Title: Sinapyl alcohol

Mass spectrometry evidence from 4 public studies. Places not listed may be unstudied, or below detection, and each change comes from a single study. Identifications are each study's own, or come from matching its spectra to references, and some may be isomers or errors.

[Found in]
* plant extract (Euphorbiaceae): 1 study
* colonized wood (Exidia glandulosa with Fagus sylvatica): 1 study
* colonized wood (Mucidula mucida with Fagus sylvatica): 1 study
* fruit (Phoenix dactylifera): 1 study
* plant tissue (Zea mays): 1 study